# A0A1D5NXV3 Aspartate beta-hydroxylase, Gallus gallus

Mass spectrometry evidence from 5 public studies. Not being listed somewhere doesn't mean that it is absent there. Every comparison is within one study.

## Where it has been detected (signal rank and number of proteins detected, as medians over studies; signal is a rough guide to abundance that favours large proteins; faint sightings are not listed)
  chondrogenic micromass culture [rank 1200 of 5900 (1 study)]
  bursa of Fabricius (Gallus gallus with Reticuloendotheliosis virus) [rank 1900 of 5600 (1 study)]
  midbrain [rank 2200 of 5800 (1 study)]

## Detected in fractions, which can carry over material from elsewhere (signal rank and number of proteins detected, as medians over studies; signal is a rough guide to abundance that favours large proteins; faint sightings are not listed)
  pectoralis major muscle, sarcoplasmic reticulum [rank 460 of 1700 (1 study)]

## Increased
  day 15 vs day 1 of chondrogenic culture — chondrogenic micromass cultures from chicken embryonic limb bud chondroprogenitor cells — 1.5x (n=3)
  day 6 vs day 1 of chondrogenic culture — chondrogenic micromass cultures from chicken embryonic limb bud chondroprogenitor cells — 1.5x (n=3)

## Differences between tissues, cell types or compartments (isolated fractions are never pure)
  migrasomes (collagen) vs cell body — Gallus gallus embryo cells — 4.2x higher (n=3)
  migrasomes (trypsin) vs cell body — Gallus gallus embryo cells — 3.8x higher (n=2)